Caenorhabditis elegans sumv-2 (Protein sumv-2)

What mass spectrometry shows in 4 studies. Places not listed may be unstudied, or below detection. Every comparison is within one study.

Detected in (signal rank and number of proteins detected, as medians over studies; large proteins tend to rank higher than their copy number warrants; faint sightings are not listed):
- young adult	no. 3500 of 5400 (1 study)
- whole animal	no. 4000 of 6000 (1 study)

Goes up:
- added Sip1 vs no added chaperone, in soluble fraction of lysate from non-synchronized hsp-17 deletion Caenorhabditis elegans heated at 37 °C: 2× (n=4)
- tif-1A RNAi vs control RNAi at adult day 12, in whole adult Caenorhabditis elegans worms fed E. coli HT115: 2.4× (n=5)
- cisplatin (300 ug/ml, 6 h) vs untreated, in sek-1 mutants, in 1-day-old adult Caenorhabditis elegans sek-1 mutant worms: 1.9× (n=4)